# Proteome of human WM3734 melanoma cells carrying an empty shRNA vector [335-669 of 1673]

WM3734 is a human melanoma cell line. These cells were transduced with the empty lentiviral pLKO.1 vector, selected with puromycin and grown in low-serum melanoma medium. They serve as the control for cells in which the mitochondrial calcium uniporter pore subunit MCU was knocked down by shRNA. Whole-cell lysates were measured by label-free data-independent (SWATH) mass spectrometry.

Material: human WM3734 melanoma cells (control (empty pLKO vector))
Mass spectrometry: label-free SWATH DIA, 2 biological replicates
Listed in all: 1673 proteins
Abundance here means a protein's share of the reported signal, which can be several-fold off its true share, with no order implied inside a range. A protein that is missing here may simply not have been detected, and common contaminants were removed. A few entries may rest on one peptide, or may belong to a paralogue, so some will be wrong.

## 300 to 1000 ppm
ABHD14B (Protein ABHD14B (cDNA FLJ52723, highly similar to Abhydrolase domain-containing protein 14B)); ACADM (Acyl-Coenzyme A dehydrogenase, C-4 to C-12 straight chain, isoform CRA_a (Medium-chain-specific acyl-CoA dehydrogenase, mitochondrial)); ACP1 (Low molecular weight phosphotyrosine protein phosphatase); ACTR3 (Actin-related protein 3); ADSL (Adenylosuccinate lyase (ASL) (EC 4.3.2.2) (Adenylosuccinase)); AHSA1 (Activator of 90 kDa heat shock protein ATPase homolog 1); AKR1A1 (Aldo-keto reductase family 1 member A1); AKR1B1 (Aldo-keto reductase family 1 member B1).
ANXA4 (Annexin A4); AP1B1 (AP-1 complex subunit beta-1); AP2A1 (AP-2 complex subunit alpha-1); APRT (Adenine phosphoribosyltransferase); ARF1 (ADP-ribosylation factor 1); ARPC2 (Actin-related protein 2/3 complex subunit 2); ARPC3 (Actin-related protein 2/3 complex subunit 3); ATP2A2 (Sarcoplasmic/endoplasmic reticulum calcium ATPase 2).
ATP5MG (ATP synthase F(0) complex subunit g, mitochondrial); ATP6V1E1 (V-type proton ATPase subunit E 1); BLMH (Bleomycin hydrolase); BSG (Basigin); C9JCJ5 (Uncharacterized protein); CAD (CAD protein); CAPN2 (Calpain-2 catalytic subunit); CAPZB (F-actin-capping protein subunit beta).
CAVIN1 (Caveolae-associated protein 1); CBR1 (Carbonyl reductase [NADPH] 1); CCT2 (T-complex protein 1 subunit beta); CCT7 (T-complex protein 1 subunit eta); CD59 (CD59 glycoprotein); CDC42 (Cell division control protein 42 homolog); CLIC4 (Chloride intracellular channel protein 4); CPNE1 (Copine-1).
CPNE3 (Copine-3); CPQ (Carboxypeptidase Q); CRTAP (Cartilage-associated protein); CTHRC1 (Collagen triple helix repeat-containing protein 1); CYP27A1 (Sterol 26-hydroxylase, mitochondrial); DCPS (m7GpppX diphosphatase); DDX39B (Spliceosome RNA helicase DDX39B); DDX5 (Probable ATP-dependent RNA helicase DDX5).
DNAJC7 (DnaJ homolog subfamily C member 7); DNM1L (Dynamin-1-like protein); DTYMK (Thymidylate kinase); ECH1 (Delta(3,5)-Delta(2,4)-dienoyl-CoA isomerase, mitochondrial); EFHD2 (EF-hand domain-containing protein D2); EIF3C (Eukaryotic translation initiation factor 3 subunit C); EIF3E (Eukaryotic translation initiation factor 3 subunit E); EIF3I (Eukaryotic translation initiation factor 3 subunit I).
EIF4G2 (Eukaryotic translation initiation factor 4 gamma 2 (Eukaryotic translation initiation factor 4 gamma, 2, isoform CRA_b)); EIF6 (Eukaryotic translation initiation factor 6); ERO1A (ERO1-like protein alpha); ETFA (Electron transfer flavoprotein subunit alpha, mitochondrial); ETHE1 (Persulfide dioxygenase ETHE1, mitochondrial); FAH (Fumarylacetoacetase); FCRLA (Fc receptor-like A); FDFT1 (Squalene synthase).
FDXR (NADPH:adrenodoxin oxidoreductase, mitochondrial); FKBP10 (Peptidyl-prolyl cis-trans isomerase FKBP10); GARS1 (Glycine--tRNA ligase); GART (Trifunctional purine biosynthetic protein adenosine-3); GDI2 (Rab GDP dissociation inhibitor beta); GFPT1 (Glutamine--fructose-6-phosphate aminotransferase [isomerizing] 1); GGCT (Gamma-glutamylcyclotransferase); GGH (Gamma-glutamyl hydrolase).
GLS (Glutaminase kidney isoform, mitochondrial); GLUD1 (Glutamate dehydrogenase 1, mitochondrial); GNAS (Guanine nucleotide-binding protein G(s) subunit alpha isoforms XLas); GOT1 (Aspartate aminotransferase, cytoplasmic); GPX1 (Glutathione peroxidase 1); GSTK1 (Glutathione S-transferase kappa 1); GTF2I (General transcription factor II-I); H3-7 (Histone H3-7).
H4C1 (Histone H4); HEXA (Beta-hexosaminidase (EC 3.2.1.52)); HIBADH (3-hydroxyisobutyrate dehydrogenase, mitochondrial); HINT1 (Adenosine 5'-monophosphoramidase HINT1); HK1 (Hexokinase-1); HLA-DRA (HLA class II histocompatibility antigen, DR alpha chain); HLA-DRB1 (HLA class II histocompatibility antigen, DRB1 beta chain); HMGB1 (High mobility group protein B1).
HMGCS1 (Hydroxymethylglutaryl-CoA synthase, cytoplasmic); HNRNPD (Heterogeneous nuclear ribonucleoprotein D0); HNRNPM (Heterogeneous nuclear ribonucleoprotein M); HNRNPU (Heterogeneous nuclear ribonucleoprotein U); HSPA2 (Heat shock-related 70 kDa protein 2); IDH2 (Isocitrate dehydrogenase [NADP], mitochondrial); ILF3 (Interleukin enhancer-binding factor 3); IPO5 (Importin-5).
LAMP1 (Lysosome-associated membrane glycoprotein 1); LAP3 (Cytosol aminopeptidase); LGALS3BP (Galectin-3-binding protein); LMAN1 (Protein ERGIC-53); LRRC47 (Leucine-rich repeat-containing protein 47); MAGED2 (Melanoma-associated antigen D2); MAP4 (Microtubule-associated protein); MAPK1 (Mitogen-activated protein kinase 1).
MAT2A (S-adenosylmethionine synthase isoform type-2); MAT2B (Methionine adenosyltransferase 2 subunit beta); MCAM (Cell surface glycoprotein MUC18); MOGS (Mannosyl-oligosaccharide glucosidase); MTCH2 (Mitochondrial carrier homolog 2); MYDGF (Myeloid-derived growth factor); MYL12A (Myosin regulatory light chain 12A (Myosin regulatory light chain MRCL3, isoform CRA_b)); MYL6 (Myosin light polypeptide 6).
NACA (Nascent polypeptide-associated complex subunit alpha, muscle-specific form); NAP1L1 (Nucleosome assembly protein 1-like 1); NAP1L4 (Nucleosome assembly protein 1-like 4); NASP (Nuclear autoantigenic sperm protein); NME1-NME2 (Nucleoside diphosphate kinase (EC 2.7.4.6)); NUDC (Nuclear migration protein nudC); NUTF2 (Nuclear transport factor 2); OLA1 (Obg-like ATPase 1).
P3H1 (Prolyl 3-hydroxylase 1); P4HA1 (Prolyl 4-hydroxylase subunit alpha-1); PACSIN2 (Protein kinase C and casein kinase substrate in neurons protein 2); PAFAH1B2 (Platelet-activating factor acetylhydrolase IB subunit alpha2); PAK2 (Serine/threonine-protein kinase PAK 2); PARP1 (Poly [ADP-ribose] polymerase 1); PDHA1 (Pyruvate dehydrogenase E1 component subunit alpha, somatic form, mitochondrial); PDHB (Pyruvate dehydrogenase E1 component subunit beta, mitochondrial).
PLEC (Plectin); POR (NADPH--cytochrome P450 reductase); PPA1 (Inorganic pyrophosphatase); PPP2R1A (Serine/threonine-protein phosphatase 2A 65 kDa regulatory subunit A alpha isoform); PREP (Prolyl endopeptidase); PRPS1 (Ribose-phosphate pyrophosphokinase 1); PSMA3 (Proteasome subunit alpha type-3); PSMA5 (Proteasome subunit alpha type-5).
PSMA6 (Proteasome subunit alpha type (EC 3.4.25.1)); PSMB6 (Proteasome subunit beta type-6); PSMC6 (26S proteasome regulatory subunit 10B); PSMD14 (26S proteasome non-ATPase regulatory subunit 14); PSMD7 (26S proteasome non-ATPase regulatory subunit 7); PSMD8 (26S proteasome non-ATPase regulatory subunit 8); PSME2 (Proteasome activator complex subunit 2); PTBP1 (Polypyrimidine tract binding protein 1, isoform CRA_b (Polypyrimidine tract-binding protein 1)).
PTGES3 (Prostaglandin E synthase 3); PYGL (Alpha-1,4 glucan phosphorylase (EC 2.4.1.1)); RAB10 (Ras-related protein Rab-10); RCN1 (Reticulocalbin-1); RDH11 (Retinol dehydrogenase 11); RECQL (ATP-dependent DNA helicase Q1); RELL1 (RELT-like protein 1); RHEB (GTP-binding protein Rheb).
RIC8A (Chaperone Ric-8A); RNPEP (Aminopeptidase B); RPL11 (Large ribosomal subunit protein uL5); RPL13 (Large ribosomal subunit protein eL13); RPL13A (60S ribosomal protein L13a); RPL24 (60S ribosomal protein L24); RPL26 (Large ribosomal subunit protein uL24); RPL35 (Large ribosomal subunit protein uL29).
RPL38 (Large ribosomal subunit protein eL38); RPL8 (Large ribosomal subunit protein uL2); RPL9 (60S ribosomal protein L9); RPS14 (Small ribosomal subunit protein uS11); RPS23 (Small ribosomal subunit protein uS12); RPS6 (Small ribosomal subunit protein eS6); RTCB (RNA-splicing ligase RtcB homolog); RUVBL1 (RuvB-like 1).
RUVBL2 (RuvB-like 2); SCARB1 (SCARB1 protein (Scavenger receptor class B member 1)); SCARB2 (Lysosome membrane protein 2); SCCPDH (Saccharopine dehydrogenase-like oxidoreductase); SCRN1 (Secernin-1); SDCBP (Syntenin-1); SEC31A (Protein transport protein Sec31A); SEPTIN7 (Septin-7).
SLC22A18 (Solute carrier family 22 member 18); SLC7A5 (Large neutral amino acids transporter small subunit 1); SNX3 (Sorting nexin-3); SQSTM1 (Sequestosome-1); SRI (Sorcin); SRRT (Serrate RNA effector molecule homolog); SRSF3 (Serine/arginine-rich splicing factor 3); SSR1 (Translocon-associated protein subunit alpha).
SSRP1 (FACT complex subunit SSRP1); ST13 (Hsc70-interacting protein); STRAP (Serine-threonine kinase receptor-associated protein); SUCLG1 (Succinate--CoA ligase [ADP/GDP-forming] subunit alpha, mitochondrial); SYPL1 (Synaptophysin-like protein 1); TAGLN2 (Transgelin-2); TARS1 (Threonine--tRNA ligase 1, cytoplasmic); TFG (Protein TFG).
TIMM50 (Mitochondrial import inner membrane translocase subunit TIM50); TM9SF2 (Transmembrane 9 superfamily member 2); TMEM189-UBE2V1 (HCG2044781 (TMEM189-UBE2V1 readthrough)); TMEM33 (Transmembrane protein 33); TMEM43 (Transmembrane protein 43); TNPO1 (Transportin-1); TXN (Thioredoxin); USO1 (General vesicular transport factor p115).
USP5 (Ubiquitin carboxyl-terminal hydrolase 5); VAPB (Vesicle-associated membrane protein-associated protein B/C); VCL (Vinculin); XPO1 (Exportin-1); YKT6 (Synaptobrevin homolog YKT6); YWHAH (14-3-3 protein eta); ZYX (Zyxin).

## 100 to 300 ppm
ABCE1 (ATP-binding cassette sub-family E member 1); ACAA2 (3-ketoacyl-CoA thiolase, mitochondrial); ACSS2 (Acetyl-coenzyme A synthetase, cytoplasmic); AHNAK (Neuroblast differentiation-associated protein AHNAK); AIMP1 (Aminoacyl tRNA synthase complex-interacting multifunctional protein 1); AKR1C3 (Aldo-keto reductase family 1 member C3 (Aldo-keto reductase family 1, member C3 (3-alpha hydroxysteroid dehydrogenase, type II), isoform CRA_a)); ANP32B (Acidic leucine-rich nuclear phosphoprotein 32 family member B); AP1G1 (AP-1 complex subunit gamma-1); APOL2 (Apolipoprotein L2); ARF4 (ADP-ribosylation factor 4); ARL8B (ADP-ribosylation factor-like protein 8B).
ATG3 (Ubiquitin-like-conjugating enzyme ATG3); ATP5F1C (ATP synthase F(1) complex subunit gamma, mitochondrial); ATP5ME (ATP synthase F(0) complex subunit e, mitochondrial); ATP5PB (ATP synthase peripheral stalk subunit b, mitochondrial); BUB3 (Mitotic checkpoint protein BUB3); C12orf10 (UPF0160 protein MYG1, mitochondrial); CAPNS1 (Calpain small subunit 1); CAPZA1 (F-actin-capping protein subunit alpha-1); CMPK1 (UMP-CMP kinase); COPB2 (Coatomer subunit beta'); COPG1 (Coatomer subunit gamma-1).
COX4I1 (Cytochrome c oxidase subunit 4 isoform 1, mitochondrial); CSRP1 (Cysteine and glycine-rich protein 1); CTNND1 (Catenin delta-1); CTSC (Dipeptidyl peptidase 1); CTTN (Src substrate cortactin); CYP51A1 (Lanosterol 14-alpha demethylase); DAD1 (Dolichyl-diphosphooligosaccharide--protein glycosyltransferase subunit DAD1 (Oligosaccharyl transferase subunit DAD1)); DCTN2 (Dynactin subunit 2); DHCR7 (7-dehydrocholesterol reductase); DHX15 (ATP-dependent RNA helicase DHX15); DIABLO (Diablo IAP-binding mitochondrial protein).
DPP3 (Dipeptidyl peptidase 3 (EC 3.4.14.4) (Dipeptidyl aminopeptidase III) (Dipeptidyl peptidase III)); DPYSL2 (Dihydropyrimidinase-related protein 2); DUSP23 (Dual specificity protein phosphatase 23); DUSP3 (Dual specificity protein phosphatase 3); EIF2A (Eukaryotic translation initiation factor 2A); EIF2S3 (Eukaryotic translation initiation factor 2 subunit 3); EIF3F (Eukaryotic translation initiation factor 3 subunit F); EMD (Emerin); ESD (S-formylglutathione hydrolase); FAHD2A (Oxaloacetate tautomerase FAHD2A, mitochondrial); FKBP4 (Peptidyl-prolyl cis-trans isomerase FKBP4).
FLNB (Filamin-B); FUBP1 (Far upstream element-binding protein 1); GMPS (GMP synthase [glutamine-hydrolyzing]); GNB1 (Guanine nucleotide-binding protein G(I)/G(S)/G(T) subunit beta-1); GNB2 (Guanine nucleotide-binding protein G(I)/G(S)/G(T) subunit beta-2); HNRNPA1 (Heterogeneous nuclear ribonucleoprotein A1); HNRNPC (Heterogeneous nuclear ribonucleoproteins C1/C2); HNRNPH1 (Heterogeneous nuclear ribonucleoprotein H); HPCAL1 (Hippocalcin-like protein 1); HSPBP1 (Hsp70-binding protein 1); IDH3A (Isocitrate dehydrogenase [NAD] subunit alpha, mitochondrial).
IDI1 (Isopentenyl-diphosphate Delta-isomerase 1); IGF2BP2 (Insulin-like growth factor 2 mRNA-binding protein 2); IGF2R (Cation-independent mannose-6-phosphate receptor); IRGQ (Immunity-related GTPase family Q protein); ITGA3 (Integrin alpha-3); ITGB1 (Integrin beta-1); ITGB3 (Integrin beta-3); KIF5B (Kinesin-1 heavy chain); LAMC1 (Laminin subunit gamma-1); LARS1 (Leucine--tRNA ligase, cytoplasmic); LASP1 (LIM and SH3 domain protein 1).
LYPLA1 (Acyl-protein thioesterase 1); MAGT1 (Magnesium transporter protein 1); MCM4 (DNA replication licensing factor MCM4); MTPN (Myotrophin); NAPA (Alpha-soluble NSF attachment protein); NARS1 (Asparagine--tRNA ligase, cytoplasmic); NCSTN (Nicastrin); NNMT (Nicotinamide N-methyltransferase); NRAS (GTPase NRas); NUDT5 (ADP-sugar pyrophosphatase); OTUB1 (Ubiquitin thioesterase (EC 3.4.19.12)).
PAIP1 (Polyadenylate-binding protein-interacting protein 1); PCNP (PEST proteolytic signal-containing nuclear protein); PDXP (Chronophin); PHLDA2 (Pleckstrin homology-like domain family A member 2); PLBD2 (Putative phospholipase B-like 2); PLOD2 (Procollagen-lysine,2-oxoglutarate 5-dioxygenase 2); PMVK (Phosphomevalonate kinase); PPP1CA (Serine/threonine-protein phosphatase PP1-alpha catalytic subunit); PRKACA (cAMP-dependent protein kinase catalytic subunit alpha); PRKAR2A (cAMP-dependent protein kinase type II-alpha regulatory subunit); PSMC1 (26S proteasome regulatory subunit 4).
PSMD1 (26S proteasome non-ATPase regulatory subunit 1); PSME3 (Proteasome activator complex subunit 3); PSPH (Phosphoserine phosphatase); PTGFRN (Prostaglandin F2 receptor negative regulator); RAB2A (Ras-related protein Rab-2A); RAD23B (UV excision repair protein RAD23 homolog B); RANGAP1 (Ran GTPase-activating protein 1); RAP1GDS1 (Rap1 GTPase-GDP dissociation stimulator 1); RAP2B (Ras-related protein Rap-2b); RCC2 (Protein RCC2); RPL21 (Large ribosomal subunit protein eL21).
RPS5 (40S ribosomal protein S5); SAR1B (GTP-binding protein SAR1b); SBDS (Ribosome maturation protein SBDS); SEC11A (Signal peptidase complex catalytic subunit SEC11 (EC 3.4.21.89)); SERPINA3 (Alpha-1-antichymotrypsin); SERPINB6 (Serpin B6 (Serpin peptidase inhibitor, clade B (Ovalbumin), member 6, isoform CRA_e)); SET (Protein SET); SLC25A13 (Electrogenic aspartate/glutamate antiporter SLC25A13, mitochondrial); SLC25A6 (ADP/ATP translocase 3); SNRPD1 (Small nuclear ribonucleoprotein Sm D1); SNRPD2 (Small nuclear ribonucleoprotein Sm D2).
SNRPN (Small nuclear ribonucleoprotein-associated protein N); SNX1 (Sorting nexin-1); SNX5 (Sorting nexin-5); SOD1 (Superoxide dismutase [Cu-Zn]); SPR (Sepiapterin reductase); SRP68 (Signal recognition particle subunit SRP68); SRSF1 (Serine/arginine-rich-splicing factor 1 (Splicing factor, arginine/serine-rich 1 (Splicing factor 2, alternate splicing factor), isoform CRA_g)); SSB (Lupus La protein); STOML2 (Stomatin-like protein 2, mitochondrial); STXBP1 (Syntaxin-binding protein 1); SUCLG2 (Succinate--CoA ligase).
SWAP70 (Switch-associated protein 70); SYNGR1 (cDNA FLJ52856, highly similar to Synaptogyrin-1); TBCB (Tubulin-folding cofactor B); TBCD (Tubulin-specific chaperone D); TIGAR (Fructose-2,6-bisphosphatase TIGAR); TMCO1 (Calcium load-activated calcium channel); TMED10 (Transmembrane emp24 domain-containing protein 10); TMEM109 (Voltage-gated monoatomic cation channel TMEM109); TOLLIP (Toll-interacting protein); TRIM28 (Transcription intermediary factor 1-beta); TUBB2A (Tubulin beta-2A chain).
TUBB3 (Tubulin beta-3 chain); TWF2 (Twinfilin-2); UBE2K (Ubiquitin-conjugating enzyme E2 K); UFL1 (E3 UFM1-protein ligase 1).